Title: Stromelysin-2 (Mmp10) in Mus musculus

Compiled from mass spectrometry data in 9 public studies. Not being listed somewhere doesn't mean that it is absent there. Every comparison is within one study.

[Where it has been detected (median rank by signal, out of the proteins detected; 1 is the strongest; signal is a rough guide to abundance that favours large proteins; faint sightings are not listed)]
• tendon	rank 490 of 2300 (1 study)
• colon	rank 2500 of 7500 (1 study)
• lung fibroblasts	rank 3000 of 7100 (1 study)

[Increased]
• decellularized extracellular matrix of colon from mice | DSS colitis day 10 vs healthy | 25x (n=5)
• mouse Hepa1-6 hepatoma cells | 6-AN/Cys@ZIF-8 (24 h) vs untreated | quantified only in 6-AN/Cys@ZIF-8 (n=4)

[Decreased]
• quiescent primary lung fibroblasts from mice, grown to confluence in culture | 32 °C vs 37 °C, both in 350 mOsm/l medium | 1.3x (n=2)

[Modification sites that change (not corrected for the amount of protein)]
• S132 phosphorylation (O55123): left ventricle tissue of adult mice | enalapril and metoprolol vs saline, in sham-operated mice | 2x lower (n=6)
• S132 phosphorylation (O55123): mouse mammary tumour cells with a conditional p38a (Mapk14) allele, SILAC-labelled cultures, phosphopeptide-enriched | p38a deletion (4-hydroxytamoxifen) vs ethanol vehicle | 1.8x higher (n=7)
• S132 phosphorylation (O55123): mouse NIH3T3 cell clones stably expressing human Erk1 | day 3 vs day 1 after plating, wild-type Erk1 | 3.2x lower (n=3)
• S132 phosphorylation (O55123): mouse NIH3T3 cell clones stably expressing human Erk1 | day 3 vs day 1 after plating, Erk1 R84H | 2.1x lower (n=3)
• S132 phosphorylation (O55123): mouse NMuMG mammary epithelial cells stably expressing the indicated construct | Fgfr2 lacking exon 18 overexpression vs GFP | 1.6x higher (n=4)